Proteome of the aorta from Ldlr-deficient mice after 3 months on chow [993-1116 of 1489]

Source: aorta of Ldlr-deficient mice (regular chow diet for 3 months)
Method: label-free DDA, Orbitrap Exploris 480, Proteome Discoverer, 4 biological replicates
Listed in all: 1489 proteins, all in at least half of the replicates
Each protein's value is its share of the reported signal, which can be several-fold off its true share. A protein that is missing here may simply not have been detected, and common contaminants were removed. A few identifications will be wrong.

{"gene": "Eef1b2", "accession": "A0A087WS46", "protein": "Eukaryotic translation elongation factor 1 beta 2", "abundance (ppm)": 15, "seen_in": "4/4"}
{"gene": "Slc25a1", "accession": "Q8JZU2", "protein": "Tricarboxylate transport protein, mitochondrial", "abundance (ppm)": 15, "seen_in": "4/4"}
{"gene": "Erp29", "accession": "P57759", "protein": "Endoplasmic reticulum resident protein 29", "abundance (ppm)": 15, "seen_in": "4/4"}
{"gene": "Txndc17", "accession": "Q9CQM5", "protein": "Thioredoxin domain-containing protein 17", "abundance (ppm)": 15, "seen_in": "4/4"}
{"gene": "Rps28", "accession": "G3UYV7", "protein": "40S ribosomal protein S28", "abundance (ppm)": 15, "seen_in": "4/4"}
{"gene": "Samm50", "accession": "Q8BGH2", "protein": "Sorting and assembly machinery component 50 homolog", "abundance (ppm)": 15, "seen_in": "4/4"}
{"gene": "Tmsb10", "accession": "A0A0N4SVF0", "protein": "Thymosin beta-10", "abundance (ppm)": 15, "seen_in": "4/4"}
{"gene": "Rab21", "accession": "P35282", "protein": "Ras-related protein Rab-21", "abundance (ppm)": 15, "seen_in": "4/4"}
{"gene": "Prkar2a", "accession": "A0A0A6YX73", "protein": "cAMP-dependent protein kinase type II-alpha regulatory subunit", "abundance (ppm)": 15, "seen_in": "4/4"}
{"gene": "Maoa", "accession": "Q64133", "protein": "Amine oxidase [flavin-containing] A", "abundance (ppm)": 15, "seen_in": "4/4"}
{"gene": "Psmc6", "accession": "P62334", "protein": "26S proteasome regulatory subunit 10B", "abundance (ppm)": 15, "seen_in": "4/4"}
{"gene": "Txnl1", "accession": "A0A498WGD8", "protein": "Thioredoxin-like protein 1", "abundance (ppm)": 15, "seen_in": "4/4"}
{"gene": "Adsl", "accession": "P54822", "protein": "Adenylosuccinate lyase", "abundance (ppm)": 15, "seen_in": "4/4"}
{"gene": "Csad", "accession": "A0A2R8VHJ2", "protein": "Cysteine sulfinic acid decarboxylase", "abundance (ppm)": 15, "seen_in": "4/4"}
{"gene": "Ndufa5", "accession": "Q9CPP6", "protein": "NADH dehydrogenase [ubiquinone] 1 alpha subcomplex subunit 5", "abundance (ppm)": 15, "seen_in": "4/4"}
{"gene": "Pea15", "accession": "Q62048", "protein": "Astrocytic phosphoprotein PEA-15", "abundance (ppm)": 15, "seen_in": "4/4"}
{"gene": "Mrgprf", "accession": "Q8VCJ6", "protein": "Mas-related G-protein coupled receptor member F", "abundance (ppm)": 15, "seen_in": "4/4"}
{"gene": "Aldh4a1", "accession": "Q8CHT0", "protein": "Delta-1-pyrroline-5-carboxylate dehydrogenase, mitochondrial", "abundance (ppm)": 15, "seen_in": "4/4"}
{"gene": "Isoc2a", "accession": "P85094", "protein": "Isochorismatase domain-containing protein 2A", "abundance (ppm)": 15, "seen_in": "4/4"}
{"gene": "Gucy1a1", "accession": "Q9ERL9", "protein": "Guanylate cyclase soluble subunit alpha-1", "abundance (ppm)": 15, "seen_in": "4/4"}
{"gene": "Septin11", "accession": "Q8C1B7", "protein": "Septin-11", "abundance (ppm)": 14, "seen_in": "4/4"}
{"gene": "Nars", "accession": "A0A498WGK2", "protein": "Asparagine--tRNA ligase", "abundance (ppm)": 14, "seen_in": "4/4"}
{"gene": "Acadsb", "accession": "E9Q5L3", "protein": "Short/branched chain-specific acyl-CoA dehydrogenase, mitochondrial", "abundance (ppm)": 14, "seen_in": "4/4"}
{"gene": "Cdc37", "accession": "Q61081", "protein": "Hsp90 co-chaperone Cdc37", "abundance (ppm)": 14, "seen_in": "4/4"}
{"gene": "Dad1", "accession": "P61804", "protein": "Dolichyl-diphosphooligosaccharide--protein glycosyltransferase subunit DAD1", "abundance (ppm)": 14, "seen_in": "4/4"}
{"gene": "Copb2", "accession": "O55029", "protein": "Coatomer subunit beta'", "abundance (ppm)": 14, "seen_in": "4/4"}
{"gene": "Egfr", "accession": "Q01279", "protein": "Epidermal growth factor receptor", "abundance (ppm)": 14, "seen_in": "4/4"}
{"gene": "Cd109", "accession": "Q8R422", "protein": "CD109 antigen", "abundance (ppm)": 14, "seen_in": "4/4"}
{"gene": "Glrx", "accession": "Q9QUH0", "protein": "Glutaredoxin-1", "abundance (ppm)": 14, "seen_in": "4/4"}
{"gene": "Psmc3", "accession": "O88685", "protein": "26S proteasome regulatory subunit 6A", "abundance (ppm)": 14, "seen_in": "4/4"}
{"gene": "Ndufa2", "accession": "Q9CQ75", "protein": "NADH dehydrogenase [ubiquinone] 1 alpha subcomplex subunit 2", "abundance (ppm)": 14, "seen_in": "4/4"}
{"gene": "Hp1bp3", "accession": "Q3TEA8", "protein": "Heterochromatin protein 1-binding protein 3", "abundance (ppm)": 14, "seen_in": "4/4"}
{"gene": "Srsf1", "accession": "H7BX95", "protein": "Serine/arginine-rich splicing factor 1", "abundance (ppm)": 14, "seen_in": "4/4"}
{"gene": "Grb2", "accession": "Q60631", "protein": "Growth factor receptor-bound protein 2", "abundance (ppm)": 14, "seen_in": "4/4"}
{"gene": "Hmgcs2", "accession": "P54869", "protein": "Hydroxymethylglutaryl-CoA synthase, mitochondrial", "abundance (ppm)": 14, "seen_in": "4/4"}
{"gene": "Mtarc2", "accession": "Q922Q1", "protein": "Mitochondrial amidoxime reducing component 2", "abundance (ppm)": 13, "seen_in": "4/4"}
{"gene": "Srsf4", "accession": "Q542V3", "protein": "Serine/arginine-rich-splicing factor 4", "abundance (ppm)": 13, "seen_in": "4/4"}
{"gene": "Pdxk", "accession": "Q8K183", "protein": "Pyridoxal kinase", "abundance (ppm)": 13, "seen_in": "4/4"}
{"gene": "Rbbp4", "accession": "Q60972", "protein": "Histone-binding protein RBBP4", "abundance (ppm)": 13, "seen_in": "4/4"}
{"gene": "Hint2", "accession": "Q9D0S9", "protein": "Adenosine 5'-monophosphoramidase HINT2", "abundance (ppm)": 13, "seen_in": "4/4"}
{"gene": "C7", "accession": "D3YXF5", "protein": "Complement component C7", "abundance (ppm)": 13, "seen_in": "4/4"}
{"gene": "Coq9", "accession": "F6SFF5", "protein": "Ubiquinone biosynthesis protein", "abundance (ppm)": 13, "seen_in": "4/4"}
{"gene": "Psmd3", "accession": "P14685", "protein": "26S proteasome non-ATPase regulatory subunit 3", "abundance (ppm)": 13, "seen_in": "4/4"}
{"gene": "Serpind1", "accession": "P49182", "protein": "Heparin cofactor 2", "abundance (ppm)": 13, "seen_in": "4/4"}
{"gene": "Orm2", "accession": "P07361", "protein": "Alpha-1-acid glycoprotein 2", "abundance (ppm)": 13, "seen_in": "4/4"}
{"gene": "Eif3l", "accession": "Q8QZY1", "protein": "Eukaryotic translation initiation factor 3 subunit L", "abundance (ppm)": 13, "seen_in": "4/4"}
{"gene": "Ndrg1", "accession": "Q62433", "protein": "Protein NDRG1", "abundance (ppm)": 13, "seen_in": "4/4"}
{"gene": "Filip1l", "accession": "E0CYH7", "protein": "Filamin A-interacting protein 1-like", "abundance (ppm)": 13, "seen_in": "4/4"}
{"gene": "Bpnt1", "accession": "Q9Z0S1", "protein": "3'(2'),5'-bisphosphate nucleotidase 1", "abundance (ppm)": 13, "seen_in": "3/4"}
{"gene": "Dbt", "accession": "P53395", "protein": "Lipoamide acyltransferase component of branched-chain alpha-keto acid dehydrogenase complex, mitochondrial", "abundance (ppm)": 13, "seen_in": "4/4"}
{"gene": "Epb41l2", "accession": "O70318", "protein": "Band 4.1-like protein 2", "abundance (ppm)": 13, "seen_in": "4/4"}
{"gene": "Hars1", "accession": "Q61035", "protein": "Histidine--tRNA ligase, cytoplasmic", "abundance (ppm)": 13, "seen_in": "4/4"}
{"gene": "Ssr1", "accession": "A0A286YDB7", "protein": "Signal sequence receptor subunit alpha", "abundance (ppm)": 13, "seen_in": "4/4"}
{"gene": "Dhx9", "accession": "E9QNN1", "protein": "DEAH box protein 9", "abundance (ppm)": 13, "seen_in": "4/4"}
{"gene": "Lamb1", "accession": "E9QN70", "protein": "Laminin subunit beta-1", "abundance (ppm)": 12, "seen_in": "4/4"}
{"gene": "Lman1", "accession": "Q9D0F3", "protein": "Protein ERGIC-53", "abundance (ppm)": 12, "seen_in": "4/4"}
{"gene": "Lamp2", "accession": "P17047", "protein": "Lysosome-associated membrane glycoprotein 2", "abundance (ppm)": 12, "seen_in": "4/4"}
{"gene": "Pi16", "accession": "Q9ET66", "protein": "Peptidase inhibitor 16", "abundance (ppm)": 12, "seen_in": "4/4"}
{"gene": "Emd", "accession": "O08579", "protein": "Emerin", "abundance (ppm)": 12, "seen_in": "4/4"}
{"gene": "Snx2", "accession": "Q9CWK8", "protein": "Sorting nexin-2", "abundance (ppm)": 12, "seen_in": "4/4"}
{"gene": "Igha", "accession": "A0A0A6YXW6", "protein": "Immunoglobulin heavy constant alpha", "abundance (ppm)": 12, "seen_in": "4/4"}
{"gene": "Svs4", "accession": "P18419", "protein": "Seminal vesicle secretory protein 4", "abundance (ppm)": 12, "seen_in": "4/4"}
{"gene": "Rpl22", "accession": "P67984", "protein": "Large ribosomal subunit protein eL22", "abundance (ppm)": 12, "seen_in": "4/4"}
{"gene": "Tst", "accession": "P52196", "protein": "Thiosulfate sulfurtransferase", "abundance (ppm)": 12, "seen_in": "4/4"}
{"gene": "Rpl35", "accession": "Q6ZWV7", "protein": "Large ribosomal subunit protein uL29", "abundance (ppm)": 12, "seen_in": "4/4"}
{"gene": "Ntn1", "accession": "O09118", "protein": "Netrin-1", "abundance (ppm)": 12, "seen_in": "4/4"}
{"gene": "Hdhd2", "accession": "Q3UGR5", "protein": "Haloacid dehalogenase-like hydrolase domain-containing protein 2", "abundance (ppm)": 12, "seen_in": "4/4"}
{"gene": "Acat2", "accession": "A0A3B2WAL8", "protein": "Acetyl-CoA acetyltransferase, cytosolic", "abundance (ppm)": 12, "seen_in": "4/4"}
{"gene": "Islr", "accession": "Q6GU68", "protein": "Immunoglobulin superfamily containing leucine-rich repeat protein", "abundance (ppm)": 12, "seen_in": "4/4"}
{"gene": "Dnajb4", "accession": "Q9D832", "protein": "DnaJ homolog subfamily B member 4", "abundance (ppm)": 12, "seen_in": "4/4"}
{"gene": "Usp14", "accession": "E9PYI8", "protein": "Ubiquitin carboxyl-terminal hydrolase", "abundance (ppm)": 12, "seen_in": "4/4"}
{"gene": "Mthfd1", "accession": "A0A1W2P733", "protein": "C-1-tetrahydrofolate synthase, cytoplasmic", "abundance (ppm)": 12, "seen_in": "4/4"}
{"gene": "Pon3", "accession": "Q62087", "protein": "Serum paraoxonase/lactonase 3", "abundance (ppm)": 12, "seen_in": "4/4"}
{"gene": "Synpo", "accession": "E9Q3E2", "protein": "Synaptopodin", "abundance (ppm)": 12, "seen_in": "4/4"}
{"gene": "Rpl18a", "accession": "A0A1D5RLW5", "protein": "60S ribosomal protein L18a", "abundance (ppm)": 12, "seen_in": "4/4"}
{"gene": "Mat2a", "accession": "A0A0U1RNT6", "protein": "S-adenosylmethionine synthase", "abundance (ppm)": 12, "seen_in": "4/4"}
{"gene": "Ethe1", "accession": "Q9DCM0", "protein": "Persulfide dioxygenase ETHE1, mitochondrial", "abundance (ppm)": 12, "seen_in": "4/4"}
{"gene": "Suclg2", "accession": "Q9Z2I8", "protein": "Succinate--CoA ligase [GDP-forming] subunit beta, mitochondrial", "abundance (ppm)": 12, "seen_in": "4/4"}
{"gene": "Map3k20", "accession": "Q9ESL4", "protein": "Mitogen-activated protein kinase kinase kinase 20", "abundance (ppm)": 12, "seen_in": "4/4"}
{"gene": "Lyz2", "accession": "P08905", "protein": "Lysozyme C-2", "abundance (ppm)": 12, "seen_in": "4/4"}
{"gene": "Rab18", "accession": "A0A3Q4EI12", "protein": "Ras-related protein Rab-18", "abundance (ppm)": 11, "seen_in": "4/4"}
{"gene": "Lap3", "accession": "Q9CPY7", "protein": "Cytosol aminopeptidase", "abundance (ppm)": 11, "seen_in": "4/4"}
{"gene": "Apeh", "accession": "A0A0R4J107", "protein": "Acyl-peptide hydrolase", "abundance (ppm)": 11, "seen_in": "4/4"}
{"gene": "Aprt", "accession": "P08030", "protein": "Adenine phosphoribosyltransferase", "abundance (ppm)": 11, "seen_in": "4/4"}
{"gene": "Ago2", "accession": "Q8CJG0", "protein": "Protein argonaute-2", "abundance (ppm)": 11, "seen_in": "4/4"}
{"gene": "Plcb4", "accession": "Q91UZ1", "protein": "1-phosphatidylinositol 4,5-bisphosphate phosphodiesterase", "abundance (ppm)": 11, "seen_in": "4/4"}
{"gene": "Fth1", "accession": "P09528", "protein": "Ferritin heavy chain", "abundance (ppm)": 11, "seen_in": "4/4"}
{"gene": "Farsb", "accession": "Q9WUA2", "protein": "Phenylalanine--tRNA ligase beta subunit", "abundance (ppm)": 11, "seen_in": "4/4"}
{"gene": "Rps15", "accession": "P62843", "protein": "Small ribosomal subunit protein uS19", "abundance (ppm)": 11, "seen_in": "4/4"}
{"gene": "Dynll1", "accession": "P63168", "protein": "Dynein light chain 1, cytoplasmic", "abundance (ppm)": 11, "seen_in": "4/4"}
{"gene": "Agrn", "accession": "Z4YK85", "protein": "Agrin", "abundance (ppm)": 11, "seen_in": "4/4"}
{"gene": "Eef1a2", "accession": "P62631", "protein": "Elongation factor 1-alpha 2", "abundance (ppm)": 11, "seen_in": "4/4"}
{"gene": "Copg1", "accession": "Q9QZE5", "protein": "Coatomer subunit gamma-1", "abundance (ppm)": 11, "seen_in": "4/4"}
{"gene": "Gyg", "accession": "K3W4S6", "protein": "Glycogenin", "abundance (ppm)": 11, "seen_in": "4/4"}
{"gene": "Snx12", "accession": "Q3TGS7", "protein": "Sorting nexin-12", "abundance (ppm)": 11, "seen_in": "4/4"}
{"gene": "Psmd6", "accession": "Q99JI4", "protein": "26S proteasome non-ATPase regulatory subunit 6", "abundance (ppm)": 11, "seen_in": "4/4"}
{"gene": "Aldob", "accession": "Q91Y97", "protein": "Fructose-bisphosphate aldolase B", "abundance (ppm)": 11, "seen_in": "4/4"}
{"gene": "S100a13", "accession": "P97352", "protein": "Protein S100-A13", "abundance (ppm)": 10, "seen_in": "4/4"}
{"gene": "Lman2", "accession": "Q9DBH5", "protein": "Vesicular integral-membrane protein VIP36", "abundance (ppm)": 10, "seen_in": "4/4"}
{"gene": "Myo1d", "accession": "Q5SYD0", "protein": "Unconventional myosin-Id", "abundance (ppm)": 10, "seen_in": "4/4"}
{"gene": "Rbpms", "accession": "T1ECW4", "protein": "RNA-binding protein with multiple-splicing", "abundance (ppm)": 10, "seen_in": "4/4"}
{"gene": "Mtdh", "accession": "E9PUX0", "protein": "Protein LYRIC", "abundance (ppm)": 10, "seen_in": "4/4"}
{"gene": "Galk1", "accession": "Q9R0N0", "protein": "Galactokinase", "abundance (ppm)": 10, "seen_in": "3/4"}
{"gene": "Erp44", "accession": "Q9D1Q6", "protein": "Endoplasmic reticulum resident protein 44", "abundance (ppm)": 10, "seen_in": "4/4"}
{"gene": "Cygb", "accession": "Q9CX80", "protein": "Cytoglobin", "abundance (ppm)": 10, "seen_in": "4/4"}
{"gene": "Itga5", "accession": "P11688", "protein": "Integrin alpha-5", "abundance (ppm)": 10, "seen_in": "4/4"}
{"gene": "Psmb6", "accession": "Q60692", "protein": "Proteasome subunit beta type-6", "abundance (ppm)": 9.9, "seen_in": "3/4"}
{"gene": "Srpx2", "accession": "Q8R054", "protein": "Sushi repeat-containing protein SRPX2", "abundance (ppm)": 9.9, "seen_in": "4/4"}
{"gene": "Mxra7", "accession": "Q9CZH7", "protein": "Matrix-remodeling-associated protein 7", "abundance (ppm)": 9.8, "seen_in": "4/4"}
{"gene": "Get3", "accession": "O54984", "protein": "ATPase GET3", "abundance (ppm)": 9.8, "seen_in": "4/4"}
{"gene": "Snx5", "accession": "Q9D8U8", "protein": "Sorting nexin-5", "abundance (ppm)": 9.7, "seen_in": "4/4"}
{"gene": "Elavl1", "accession": "P70372", "protein": "ELAV-like protein 1", "abundance (ppm)": 9.7, "seen_in": "4/4"}
{"gene": "Ap2a2", "accession": "P17427", "protein": "AP-2 complex subunit alpha-2", "abundance (ppm)": 9.6, "seen_in": "4/4"}
{"gene": "Pfn2", "accession": "Q9JJV2", "protein": "Profilin-2", "abundance (ppm)": 9.5, "seen_in": "4/4"}
{"gene": "Appl1", "accession": "Q8K3H0", "protein": "DCC-interacting protein 13-alpha", "abundance (ppm)": 9.5, "seen_in": "4/4"}
{"gene": "Ndufb8", "accession": "Q9D6J5", "protein": "NADH dehydrogenase [ubiquinone] 1 beta subcomplex subunit 8, mitochondrial", "abundance (ppm)": 9.5, "seen_in": "4/4"}
{"gene": "C1qb", "accession": "P14106", "protein": "Complement C1q subcomponent subunit B", "abundance (ppm)": 9.5, "seen_in": "4/4"}
{"gene": "Atp5mk", "accession": "Q78IK2", "protein": "ATP synthase F(0) complex subunit k, mitochondrial", "abundance (ppm)": 9.3, "seen_in": "4/4"}
{"gene": "Ssb", "accession": "P32067", "protein": "Lupus La protein homolog", "abundance (ppm)": 9.2, "seen_in": "4/4"}
{"gene": "Gmfb", "accession": "A0A2I3BPS1", "protein": "Glia maturation factor beta", "abundance (ppm)": 9.2, "seen_in": "4/4"}
{"gene": "Pa2g4", "accession": "P50580", "protein": "Proliferation-associated protein 2G4", "abundance (ppm)": 9.2, "seen_in": "4/4"}
{"gene": "Pfkl", "accession": "P12382", "protein": "ATP-dependent 6-phosphofructokinase, liver type", "abundance (ppm)": 9.1, "seen_in": "4/4"}
{"gene": "Chad", "accession": "O55226", "protein": "Chondroadherin", "abundance (ppm)": 9, "seen_in": "4/4"}
{"gene": "Mlec", "accession": "Q6ZQI3", "protein": "Malectin", "abundance (ppm)": 9, "seen_in": "4/4"}